# Protein composition of Chlamydomonas reinhardtii cells across a 35°C heat and recovery time course (1 to 466 of 1865)

Wild-type Chlamydomonas reinhardtii (strain CC-1690) was grown in photobioreactors in Tris-acetate-phosphate medium under constant light and dilution-controlled steady growth. Cultures were shifted from 25°C to a moderate high temperature of 35°C for 24 hours and then returned to 25°C to recover. Whole-cell proteins were measured by label-free mass spectrometry, and this list pools samples from before, during and after the heat period. Because the medium contains acetate, the cells grow on a mix of photosynthesis and acetate uptake.

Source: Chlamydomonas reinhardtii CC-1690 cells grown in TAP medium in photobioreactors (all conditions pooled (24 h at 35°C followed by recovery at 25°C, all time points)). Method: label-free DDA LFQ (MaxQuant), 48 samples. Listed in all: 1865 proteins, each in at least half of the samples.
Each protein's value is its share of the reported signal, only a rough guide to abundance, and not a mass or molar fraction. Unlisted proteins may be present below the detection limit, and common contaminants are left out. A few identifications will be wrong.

1. Cre-1.g2717034.t1.p1; 3.1%
2. LHCBM7; 2.6%
3. CHLRE_12g498600v5 (Elongation factor Tu, chloroplastic); 2.3%
4. Cre-1.g2717041.t1.p1; 2.2%
5. Cre-1.g2717040.t1.p1; 2.2%
6. PSBP (Oxygen-evolving enhancer protein 2, chloroplastic); 1.5%
7. PSBO; 1.5%
8. Cre-1.g2717002.t1.p1; 1.5%
9. LHCBM1; 1.4%
10. LHCBM5; 1.2%
11. MES1; 1.1%
12. ICL1; 1.1%
13. LHCB5; 1.1%
14. ATP2 (ATP synthase subunit beta, mitochondrial); 0.96%
15. PSBQ (Oxygen-evolving enhancer protein 3, chloroplastic); 0.93%
16. GAPA (Glyceraldehyde-3-phosphate dehydrogenase A, chloroplastic); 0.92%
17. PETE (Plastocyanin, chloroplastic); 0.92%
18. LHCBM3; 0.91%
19. LHCA1; 0.91%
20. Cre-1.g2716963.t1.p1; 0.85%
21. Lhcb4 (Chlorophyll a-b binding protein CP29); 0.84%
22. SAH1; 0.84%
23. ALDCHL (Fructose-bisphosphate aldolase 1, chloroplastic); 0.83%
24. METM (S-adenosylmethionine synthase); 0.81%
25. RBCS2 (Ribulose bisphosphate carboxylase small subunit, chloroplastic 2); 0.81%
26. Cre-1.g2716961.t1.p1; 0.79%
27. CHLRE_06g283950v5 (Chlorophyll a-b binding protein, chloroplastic); 0.76%
28. CHLRE_12g516200v5 (Elongation factor Tu, chloroplastic); 0.74%
29. LHCA8; 0.72%
30. Cre-1.g2717000.t1.p1; 0.7%
31. Cre-1.g2716979.t1.p1; 0.68%
32. CHLRE_07g344950v5 (Chlorophyll a-b binding protein, chloroplastic); 0.6%
33. LHCA7; 0.55%
34. PGK1; 0.53%
35. ACH1; 0.52%
36. CHLRE_08g372100v5 (Uncharacterized protein); 0.52%
37. TUBB1 (Tubulin beta-1/beta-2 chain); 0.51%
38. LHCA6; 0.47%
39. LCIB; 0.46%
40. PSAF (Photosystem I reaction center subunit III, chloroplastic); 0.46%
41. TUBA1 (Tubulin alpha-1 chain); 0.45%
42. LHCA5; 0.44%
43. Cre-1.g2716987.t1.p1; 0.43%
44. MAS1; 0.43%
45. CHLRE_13g581650v5 (Uncharacterized protein); 0.42%
46. MDH1; 0.42%
47. CHLRE_12g528000v5 (CBS domain-containing protein); 0.4%
48. GAP1; 0.39%
49. PRX1; 0.39%
50. PCK1; 0.39%
51. PSBR (Photosystem II protein PSBR, chloroplastic); 0.39%
52. PSAH (Photosystem I reaction center subunit VI, chloroplastic); 0.37%
53. PRKA (Phosphoribulokinase, chloroplastic); 0.36%
54. ABT (ADP,ATP carrier protein); 0.35%
55. ATP1A; 0.34%
56. THI1 (Thiamine thiazole synthase, chloroplastic); 0.33%
57. CHLRE_06g250100v5 (Uncharacterized protein); 0.33%
58. CHLRE_01g044800v5 (formate C-acetyltransferase); 0.32%
59. CHLRE_04g231222v5 (SRCR domain-containing protein); 0.31%
60. CHLRE_09g386750v5 (Histidine kinase/HSP90-like ATPase domain-containing protein); 0.31%
61. PGH1; 0.31%
62. Cre-1.g2716990.t1.p1; 0.31%
63. SBP1; 0.3%
64. psaD (Photosystem I reaction center subunit II, chloroplastic); 0.3%
65. Cre-1.g2717030.t1.p1; 0.3%
66. Cre-1.g2717038.t1.p1; 0.29%
67. PSAE (Photosystem I reaction center subunit IV, chloroplastic); 0.28%
68. LHCA3; 0.28%
69. CHLRE_02g081050v5 (Flagellar associated protein); 0.28%
70. ATPD (ATP synthase delta chain, chloroplastic); 0.27%
71. LHCA4; 0.27%
72. ASA2; 0.27%
73. CHLRE_09g394200v5 (FAS1 domain-containing protein); 0.27%
74. RPL4; 0.26%
75. RPP0; 0.25%
76. LHCA2; 0.25%
77. CHLRE_04g222700v5 (Elongation factor 3); 0.25%
78. CHLRE_11g476750v5 (Ferredoxin--NADP reductase, chloroplastic); 0.25%
79. ACP2; 0.25%
80. CHLRE_06g258800v5 (Pherophorin domain-containing protein); 0.24%
81. LCIC; 0.24%
82. CHLRE_06g285250v5 (Chlorophyll a-b binding protein, chloroplastic); 0.24%
83. Cre-1.g2716989.t1.p1; 0.24%
84. PSAL; 0.23%
85. Cre02.g088200.t1.2; 0.23%
86. CHLRE_02g114600v5 (Peroxiredoxin); 0.22%
87. RCA1; 0.22%
88. CHLRE_06g263250v5 (Uncharacterized protein); 0.21%
89. ACS3; 0.21%
90. CHLRE_03g149100v5 (Citrate synthase); 0.21%
91. CHLRE_10g436550v5 (Uncharacterized protein); 0.21%
92. CPN60B2; 0.21%
93. FTT2; 0.21%
94. ASA1; 0.21%
95. FTT1 (14-3-3-like protein); 0.21%
96. SHMT2; 0.2%
97. RPS7; 0.2%
98. CHLRE_16g650550v5 (Nucleoside diphosphate kinase); 0.2%
99. RPS18; 0.2%
100. FEA1; 0.19%
101. ATPC (ATP synthase gamma chain, chloroplastic); 0.19%
102. CHLRE_16g672650v5 (Mitochondrial substrate carrier protein); 0.19%
103. CHLRE_01g050950v5 (Geranylgeranyl diphosphate reductase, chloroplastic); 0.19%
104. AAA1; 0.19%
105. CHLRE_06g298650v5 (RNA helicase); 0.19%
106. CHLRE_09g392350v5 (RRM domain-containing protein); 0.19%
107. CHLRE_12g483950v5 (Malate dehydrogenase); 0.19%
108. UPT1; 0.18%
109. EFG1; 0.18%
110. CHLRE_08g359350v5 (Biotin carboxylase); 0.17%
111. CHLRE_02g143050v5 (Uncharacterized protein); 0.17%
112. PETs (Polyprotein of EF-Ts, chloroplastic); 0.17%
113. P53498 (Actin); 0.17%
114. CHLREDRAFT_168484 (Small ribosomal subunit protein eS1); 0.16%
115. GSA (Glutamate-1-semialdehyde 2,1-aminomutase, chloroplastic); 0.16%
116. ADH1; 0.16%
117. CHLRE_01g039300v5 (Polyadenylate-binding protein); 0.16%
118. Cre-1.g2717017.t1.p1; 0.16%
119. CHLRE_10g434750v5 (Acetohydroxy-acid reductoisomerase); 0.16%
120. Cre-1.g2716983.t1.p1; 0.16%
121. GBP1; 0.16%
122. CHLRE_12g490350v5 (4-hydroxy-3-methylbut-2-en-1-yl diphosphate synthase (ferredoxin), chloroplastic); 0.15%
123. CHLRE_16g659950v5 (Uncharacterized protein); 0.15%
124. CHLRE_17g721500v5 (Starch synthase, chloroplastic/amyloplastic); 0.15%
125. CHLI1; 0.15%
126. RPL7; 0.15%
127. CPN60C; 0.15%
128. CHLRE_10g461050v5 (H(+)-transporting two-sector ATPase); 0.15%
129. RPL3; 0.15%
130. CHLRE_13g604650v5 (Peptidase M24 domain-containing protein); 0.15%
131. CHLRE_05g233050v5 (Uncharacterized protein); 0.15%
132. QCR2; 0.14%
133. Cre07.g336950.t1.1; 0.14%
134. RPL13; 0.14%
135. CHLRE_08g358580v5 (Carbamoyl phosphate synthase arginine-specific large chain, chloroplastic); 0.14%
136. PDX1; 0.14%
137. ASD1; 0.14%
138. CHLRE_08g385200v5 (Small nuclear ribonucleoprotein E); 0.14%, detected in 46 of 48
139. FEA2; 0.14%
140. GLN2; 0.14%
141. CHLRE_07g344550v5 (Phosphoglycerate dehydrogenase); 0.14%
142. CHLRE_12g497300v5 (Rhodanese domain-containing protein); 0.14%
143. CRT2 (Calreticulin); 0.14%
144. RPS14 (Small ribosomal subunit protein uS11); 0.14%
145. HSP90C; 0.14%
146. Cre-1.g2716959.t1.p1; 0.14%
147. RPS4; 0.14%
148. CHLRE_07g344400v5 (Phosphoglycerate dehydrogenase); 0.13%
149. PORA (Protochlorophyllide reductase, chloroplastic); 0.13%
150. RPL5; 0.13%
151. RPL6; 0.13%
152. CHLRE_13g581600v5 (Uncharacterized protein); 0.13%
153. GBLP (Small ribosomal subunit protein RACK1); 0.13%
154. CHLRE_01g013700v5 (Uncharacterized protein); 0.12%
155. CHLRE_17g713450v5 (Histone H2B); 0.12%
156. ATPF2 (ATP synthase subunit b', chloroplastic); 0.12%
157. PST1; 0.12%
158. CHLRE_09g394436v5 (H(+)-exporting diphosphatase); 0.12%
159. CAH1 (Carbonic anhydrase 1); 0.12%
160. CHLREDRAFT_126059 (Small ribosomal subunit protein uS2); 0.12%
161. CHLRE_12g523850v5 (mitochondrial processing peptidase); 0.12%
162. CHLRE_12g514050v5 (glutamate synthase (ferredoxin)); 0.12%
163. FHL1; 0.12%
164. PSAG (Photosystem I reaction center subunit V, chloroplastic); 0.12%
165. RPS2; 0.12%
166. CHLRE_12g552200v5 (Alpha-1,4 glucan phosphorylase); 0.12%
167. CHLRE_03g158900v5 (Dihydrolipoamide acetyltransferase component of pyruvate dehydrogenase complex); 0.12%
168. CHLRE_09g393358v5 (Hyaluronan/mRNA-binding protein domain-containing protein); 0.12%
169. CHLRE_07g338050v5 (Uncharacterized protein); 0.12%
170. PGM1; 0.12%
171. BIP1; 0.11%
172. CHLRE_06g269050v5 (NAD(P)-binding domain-containing protein); 0.11%
173. CHLRE_05g241950v5 (Uncharacterized protein); 0.11%
174. CHLRE_18g750047v5 (Uncharacterized protein); 0.11%
175. FSD1; 0.11%
176. RPS8; 0.11%
177. CHLRE_01g054500v5 (NAD(P) transhydrogenase, mitochondrial); 0.11%
178. RPS9; 0.11%
179. FHL2; 0.11%
180. CHLRE_03g199535v5 (Low molecular mass early light-induced protein); 0.11%
181. AAT1; 0.11%
182. MDH5; 0.1%
183. CHLRE_02g076350v5 (Vacuolar proton pump subunit B); 0.1%
184. CHLRE_09g416050v5 (argininosuccinate synthase); 0.1%
185. CHLRE_12g500500v5 (Methyltransferase); 0.1%
186. PSRP3; 0.1%
187. CHLRE_03g213537v5 (Nascent polypeptide-associated complex subunit beta); 0.1%
188. RPS10; 0.1%
189. CHLRE_12g546050v5 (1-deoxy-D-xylulose-5-phosphate reductoisomerase); 0.1%
190. IDH3; 0.1%
191. PURA (Adenylosuccinate synthetase, chloroplastic); 0.1%
192. CHLRE_15g635600v5 (NAC-A/B domain-containing protein); 0.1%
193. CHLRE_03g182150v5 (TPM domain-containing protein); 0.1%
194. CHLRE_03g206600v5 (dihydroxy-acid dehydratase); 0.099%
195. SHMT1; 0.099%
196. petC (Cytochrome b6-f complex iron-sulfur subunit, chloroplastic); 0.099%
197. HSP90B; 0.098%
198. CHLRE_06g294950v5 (Uncharacterized protein); 0.098%
199. CHLRE_16g663900v5 (Porphobilinogen deaminase, chloroplastic); 0.097%
200. ATP3; 0.096%
201. AST1; 0.096%
202. PSAK (Photosystem I reaction center subunit psaK, chloroplastic); 0.095%
203. GPM1; 0.095%
204. PGI1; 0.095%
205. CHLRE_01g002300v5 (Peptidyl-prolyl cis-trans isomerase); 0.095%
206. RPL10; 0.094%
207. Cre12.g483700.t2.1; 0.093%
208. CHLRE_43g760497v5 (Clp R domain-containing protein); 0.092%
209. CHLRE_12g534800v5 (Glycine cleavage system P protein); 0.091%
210. CHLRE_13g567950v5 (Glucose-1-phosphate adenylyltransferase); 0.091%
211. CHLRE_16g660150v5 (Small ribosomal subunit protein uS10 domain-containing protein); 0.09%
212. CHLRE_02g091050v5 (Delta-aminolevulinic acid dehydratase); 0.09%
213. Cre-1.g2717046.t1.p1; 0.09%, detected in 47 of 48
214. CHLRE_05g234637v5 (Uncharacterized protein); 0.09%
215. ALS1; 0.09%
216. RPL19; 0.089%
217. CHLRE_02g088900v5 (Ribosomal protein); 0.089%
218. CDC48; 0.089%
219. CHLRE_07g325500v5 (magnesium chelatase); 0.088%
220. FOX1; 0.088%
221. RPS3; 0.088%
222. RPS6; 0.087%
223. CHLRE_02g097900v5 (Aspartate aminotransferase); 0.087%
224. CHLRE_10g433600v5 (methylenetetrahydrofolate reductase (NADH)); 0.086%
225. CHLRE_03g189800v5 (peptidylprolyl isomerase); 0.086%
226. CHLRE_02g097400v5 (Eukaryotic translation initiation factor 5A); 0.084%
227. ATP5; 0.084%
228. TAL1; 0.083%
229. RPS19; 0.083%
230. FBP1; 0.081%
231. CHLRE_09g393200v5 (Uncharacterized protein); 0.081%
232. CHLRE_06g256250v5 (Maintenance of Photosystem II under High light 2 C-terminal domain-containing protein); 0.081%
233. APR1; 0.081%
234. Cre-1.g2716997.t1.p1; 0.08%
235. TIC110; 0.079%
236. CHLRE_14g630847v5 (Uncharacterized protein); 0.079%
237. CHLRE_16g677000v5 (Uncharacterized protein); 0.079%
238. PETO (Cytochrome b6-f complex subunit petO, chloroplastic); 0.079%
239. CHLRE_07g325736v5 (Plastid lipid-associated protein/fibrillin conserved domain-containing protein); 0.078%
240. CHLRE_13g592200v5 (glutamate synthase (NADH)); 0.078%
241. ppa2 (Soluble inorganic pyrophosphatase 2); 0.078%
242. CHLRE_03g193750v5 (Aminomethyltransferase); 0.078%
243. CHLRE_14g619133v5 (Succinate dehydrogenase [ubiquinone] flavoprotein subunit, mitochondrial); 0.078%
244. Cre03.g188250.t1.2; 0.078%
245. CHLRE_02g143200v5 (Alanine--tRNA ligase); 0.077%
246. CHLRE_02g101350v5 (Ribosomal protein); 0.077%
247. THS1; 0.076%
248. CHLRE_06g249250v5 (Ribosomal protein eL8/eL30/eS12/Gadd45 domain-containing protein); 0.076%
249. CHLRE_12g532550v5 (60S ribosomal protein L13a); 0.075%
250. CHLRE_13g573400v5 (Uncharacterized protein); 0.075%
251. CHLRE_12g495951v5 (Peptidyl-prolyl cis-trans isomerase); 0.075%
252. PYC1; 0.074%
253. GLN1; 0.074%
254. PSAN; 0.074%
255. H4-I (Histone H4); 0.073%
256. PRPS1; 0.073%
257. COX90; 0.073%
258. CHLRE_09g396400v5 (Bi-ubiquitin); 0.072%
259. RPL14; 0.071%
260. CHLRE_11g477950v5 (ADP-ribosylglycohydrolase); 0.071%
261. RPS5; 0.071%
262. CHLRE_09g416150v5 (Mitochondrial NADH:ubiquinone oxidoreductase 19 kDa subunit); 0.07%
263. CPN20; 0.07%
264. RPL15; 0.07%
265. RPL9; 0.069%
266. CHLRE_06g304350v5 (Uncharacterized protein); 0.069%
267. PHC2; 0.069%
268. CHLRE_09g416350v5 (Uncharacterized protein); 0.069%
269. ALS2; 0.068%
270. CHLRE_09g411900v5 (Serine hydroxymethyltransferase); 0.067%
271. AGT1; 0.066%
272. CHLRE_13g573351v5 (Small ribosomal subunit protein uS9c); 0.066%
273. UGD2; 0.066%
274. CHLRE_05g233800v5 (Glycine--tRNA ligase); 0.066%
275. RPS15; 0.066%
276. CAM1 (Calmodulin); 0.066%
277. CHLRE_12g537200v5 (2-oxoglutarate dehydrogenase, mitochondrial); 0.066%
278. CHLRE_01g055408v5 (acetate--CoA ligase); 0.065%
279. CHLRE_12g519100v5 (acetyl-CoA carboxytransferase); 0.065%
280. PDC2; 0.065%
281. FER1; 0.064%
282. CHLRE_13g567600v5 (Uncharacterized protein); 0.063%
283. Cre-1.g2716972.t1.p1; 0.063%
284. RPS17; 0.062%
285. RPS25; 0.062%
286. CHLRE_06g275100v5 (RRM domain-containing protein); 0.062%
287. CHLRE_12g557600v5 (adenylate kinase); 0.062%
288. CHLRE_10g427700v5 (RNA helicase); 0.062%
289. RPL26; 0.061%
290. CHLRE_01g004500v5 (Aconitase/3-isopropylmalate dehydratase large subunit alpha/beta/alpha domain-containing protein); 0.061%
291. CHC1; 0.061%
292. CHLRE_03g172300v5 (CR057 protein); 0.06%
293. CHLRE_05g245950v5 (Dynamin-related GTPase); 0.059%
294. CHLRE_12g484000v5 (CoA carboxyltransferase N-terminal domain-containing protein); 0.059%
295. KAS1; 0.059%
296. ACS1; 0.059%
297. CHLRE_03g160500v5 (Lysine--tRNA ligase); 0.059%
298. CHLRE_06g250902v5 (methionine synthase); 0.059%
299. CHLRE_11g467700v5 (Uroporphyrinogen decarboxylase); 0.058%
300. FAP (Fatty acid photodecarboxylase, chloroplastic); 0.058%
301. CHLRE_06g264750v5 (Histone H2A); 0.058%
302. LEU3 (3-Isopropylmalate dehydrogenase, splicing variant a); 0.058%
303. CHLRE_01g031100v5 (PDZ domain-containing protein); 0.057%
304. Cre-1.g2716995.t1.p1; 0.057%, detected in 44 of 48
305. CHLRE_01g016514v5 (Dihydrolipoyl dehydrogenase); 0.057%
306. RPS28; 0.056%
307. CHLRE_10g430501v5 (PB1 domain-containing protein); 0.056%
308. Cre-1.g2717055.t1.p1; 0.056%
309. CHLRE_17g734200v5 (Aminotransferase class I/classII large domain-containing protein); 0.056%
310. DXS1; 0.056%
311. IDH2; 0.055%
312. RPS13; 0.055%
313. CAT1; 0.055%
314. CHLRE_01g020918v5 (Peptidase M16C associated domain-containing protein); 0.055%
315. ppa1 (Soluble inorganic pyrophosphatase 1, chloroplastic); 0.055%
316. COX2B; 0.054%
317. EIF3C; 0.054%
318. CHLRE_16g695050v5 (Uncharacterized protein); 0.054%
319. Cre-1.g2717021.t1.p1; 0.054%
320. CHLRE_12g535950v5 (Uncharacterized protein); 0.053%
321. LEU1S; 0.053%
322. TIC40; 0.053%
323. TPI1; 0.053%
324. RPL12; 0.053%
325. TRXH (Thioredoxin H-type); 0.053%
326. CHLRE_03g193800v5 (asparagine--tRNA ligase); 0.053%
327. NOP58; 0.052%
328. RPL22; 0.052%
329. DLD1; 0.052%
330. CHLRE_01g051500v5 (Uncharacterized protein); 0.052%
331. Cre10.g435800.t1.2; 0.052%
332. CPN60B1; 0.051%
333. CHLRE_06g285401v5 (Uncharacterized protein); 0.051%
334. CHLRE_12g556050v5 (Large ribosomal subunit protein bL9c); 0.051%
335. ARL6; 0.051%
336. CHLRE_17g741850v5 (RRM domain-containing protein); 0.051%
337. CHLRE_03g150300v5 (EF-hand domain-containing protein); 0.051%
338. VIP1; 0.051%
339. RPL11; 0.051%
340. CHLRE_13g567700v5 (Histone H2A); 0.05%
341. PPX1; 0.05%
342. CHLRE_03g172000v5 (3-oxoacyl-[acyl-carrier-protein] reductase); 0.05%
343. CHLRE_14g616100v5 (FK506-binding protein); 0.05%
344. P05434 (Caltractin); 0.05%
345. RPL24; 0.049%
346. CHLRE_01g047750v5 (60S ribosomal protein L18a); 0.049%
347. CHLRE_02g115200v5 (Large ribosomal subunit protein uL15/eL18 domain-containing protein); 0.049%
348. CGE1; 0.049%
349. NOP1; 0.049%
350. UBA1; 0.049%
351. CHLRE_16g690431v5 (FAD-binding domain-containing protein); 0.048%
352. CHLRE_02g093650v5 (Uncharacterized protein); 0.048%
353. ATS1; 0.048%
354. CHLRE_14g621650v5 (Malonyl-CoA:ACP transacylase (MAT) domain-containing protein); 0.048%
355. CCT2; 0.047%
356. CHLRE_08g364800v5 (phosphoribosylformylglycinamidine synthase); 0.047%
357. CHLRE_16g696000v5 (Uncharacterized protein); 0.047%
358. RPI1; 0.047%
359. CHLRE_17g726750v5 (Phospho-2-dehydro-3-deoxyheptonate aldolase); 0.046%
360. CHLRE_13g586300v5 (peptidylprolyl isomerase); 0.046%
361. CAH5; 0.046%
362. CHLRE_12g535851v5 (Uncharacterized protein); 0.046%
363. CHLRE_14g633750v5 (TOG domain-containing protein); 0.046%
364. CHLRE_12g494850v5 (adenylate kinase); 0.046%
365. THIC; 0.045%
366. CHLRE_12g529400v5 (40S ribosomal protein S27); 0.045%
367. CPX1; 0.045%
368. CHLRE_17g701700v5 (Uncharacterized protein); 0.045%
369. CHLRE_10g434450v5 (Putative NADH:ubiquinone oxidoreductase 39 kDa subunit); 0.045%
370. CHLRE_17g719000v5 (RNA helicase); 0.045%
371. SODA (Superoxide dismutase [Mn], mitochondrial); 0.045%
372. Cre-1.g2717059.t1.p1; 0.045%
373. CHLRE_17g723650v5 (acetyl-CoA C-acyltransferase); 0.044%
374. CGS1; 0.044%
375. CDPK1; 0.044%
376. CHLRE_13g566000v5 (Formate--tetrahydrofolate ligase); 0.043%
377. CHLRE_06g278148v5 (2-hydroxy-3-oxopropionate reductase); 0.043%
378. CHLRE_09g417200v5 (Uncharacterized protein); 0.043%
379. CHLRE_01g061077v5 (Uncharacterized protein); 0.043%
380. CHLRE_06g273700v5 (Photosystem II stability/assembly factor); 0.043%
381. CLPP5; 0.042%
382. SQD1; 0.042%
383. CHLRE_10g429100v5 (proline--tRNA ligase); 0.042%
384. CHLRE_01g002500v5 (Uncharacterized protein); 0.042%
385. CHLRE_03g204601v5 (Adenosine kinase); 0.041%
386. CTH1; 0.041%
387. CCT6; 0.04%
388. RPL27; 0.04%
389. ATP4; 0.04%
390. CHLRE_03g170450v5 (CR019 protein); 0.04%, detected in 43 of 48
391. PDH2; 0.04%
392. CHLRE_02g077800v5 (Flagellar associated protein); 0.04%
393. ASN1; 0.04%
394. CHLRE_11g479500v5 (Large ribosomal subunit protein uL4c); 0.04%
395. CHLRE_08g372950v5 (4-hydroxy-3-methylbut-2-enyl diphosphate reductase); 0.04%
396. GAD1; 0.04%
397. CHLRE_03g146187v5 (Probable N-acetyl-gamma-glutamyl-phosphate reductase, chloroplastic); 0.039%
398. PDS1; 0.039%
399. CHLRE_10g418450v5 (Uncharacterized protein); 0.039%
400. CHLRE_01g034400v5 (6-phosphogluconolactonase); 0.039%
401. PYK1; 0.039%
402. RPP1 (Large ribosomal subunit protein P1); 0.039%
403. ARL3 (ADP-ribosylation factor-like protein 3); 0.039%
404. CHLRE_16g691000v5 (Elongation factor P); 0.039%
405. CHLRE_48g761197v5 (Large ribosomal subunit protein uL3c); 0.039%
406. CHLRE_07g339700v5 (Uncharacterized protein); 0.039%
407. CHLRE_02g104900v5 (Obg-like ATPase 1); 0.039%
408. CHLRE_07g318750v5 (Phosphoribosylformylglycinamidine cyclo-ligase); 0.039%
409. NOP56; 0.038%
410. CHLRE_17g734500v5 (Uncharacterized protein); 0.038%
411. THF1; 0.038%
412. CHLRE_16g685550v5 (Cysteine synthase); 0.038%
413. CHLRE_06g282500v5 (Large ribosomal subunit protein uL23c); 0.038%
414. CHLRE_05g233900v5 (Plant heme peroxidase family profile domain-containing protein); 0.038%
415. CHLRE_06g258733v5 (2-isopropylmalate synthase); 0.038%
416. GP1 (Vegetative cell wall protein gp1); 0.038%
417. AMA2; 0.037%
418. CHLRE_06g272850v5 (Uncharacterized protein); 0.037%
419. FBA1; 0.037%
420. CHLRE_12g494450v5 (30S ribosomal protein S16, chloroplastic); 0.037%
421. ACA4; 0.037%
422. CHLRE_14g614300v5 (Inosine-5'-monophosphate dehydrogenase); 0.037%
423. PDH1; 0.036%
424. ODA4; 0.036%
425. CHLRE_06g300550v5 (Uncharacterized protein); 0.036%
426. RPL21; 0.036%
427. CHLRE_12g529651v5 (60S ribosomal protein L7a); 0.036%
428. CHLRE_17g715250v5 (Biotin carboxyl carrier protein of acetyl-CoA carboxylase); 0.036%
429. CHLRE_05g243800v5 (Uncharacterized protein); 0.036%
430. CHLRE_03g164000v5 (Uncharacterized protein); 0.036%
431. CCT8; 0.035%
432. CHLRE_09g415800v5 (MI domain-containing protein); 0.035%
433. CHLRE_16g675550v5 (peptidylprolyl isomerase); 0.035%
434. Cre-1.g2717010.t1.p1; 0.035%
435. ch3-II (Histone H3 type 2); 0.035%
436. RPL36; 0.035%
437. CHLRE_17g703700v5 (Succinate--CoA ligase [ADP-forming] subunit beta, mitochondrial); 0.035%
438. RPE1; 0.035%
439. CHLRE_12g510400v5 (Uncharacterized protein); 0.035%
440. QCR7; 0.035%
441. Cre06.g272900.t1.2; 0.035%
442. CCT3; 0.035%
443. RPL35; 0.035%, detected in 44 of 48
444. CHLRE_10g440050v5 (NAD-dependent epimerase/dehydratase domain-containing protein); 0.034%
445. CHLRE_01g034000v5 (Importin N-terminal domain-containing protein); 0.034%
446. CHLRE_06g278255v5 (Uncharacterized protein); 0.034%
447. GND1; 0.034%
448. COPG1; 0.034%
449. CHLRE_01g033550v5 (protein disulfide-isomerase); 0.034%
450. CHLRE_02g081250v5 (Uncharacterized protein); 0.034%
451. NIP1; 0.034%
452. MTT1; 0.034%
453. CHLRE_11g477300v5 (Phosphatase PP2A regulatory subunit A/Splicing factor 3B subunit 1-like HEAT repeat domain-containing protein); 0.033%
454. CHLRE_18g749447v5 (ACT domain-containing protein); 0.033%
455. CHLRE_14g612450v5 (Large ribosomal subunit protein uL15/eL18 domain-containing protein); 0.033%
456. CCT5; 0.033%
457. EIF3I; 0.033%
458. PSBP3; 0.032%
459. RPL17; 0.032%
460. CHLRE_16g675650v5 (methylmalonate-semialdehyde dehydrogenase (CoA acylating)); 0.032%
461. CHLRE_11g481126v5 (Oxidoreductase FAD/NAD(P)-binding domain-containing protein); 0.032%
462. CHLRE_10g456050v5 (NAD(P)H dehydrogenase (quinone)); 0.032%
463. CHLRE_02g084000v5 (Uncharacterized protein); 0.032%
464. PYK2; 0.031%
465. CHLRE_08g365400v5 (50S ribosomal protein L31); 0.031%
466. CHLRE_04g223850v5 (RNA helicase); 0.031%

Light-harvesting chlorophyll a/b-binding proteins, oxygen-evolving enhancer proteins, plastocyanin and chloroplast elongation factor Tu dominate the upper ranks, as expected for a photosynthetic cell. Isocitrate lyase (ICL1), malate synthase (MAS1) and phosphoenolpyruvate carboxykinase (PCK1) also rank high, which fits acetate assimilation through the glyoxylate cycle and gluconeogenesis in this medium. Several highly ranked entries carry only gene-model identifiers without descriptive names. Values are each protein's share of the total measured intensity, not absolute amounts. The pooled samples are repeated samplings of a small number of cultures across the time course, not independent cultures.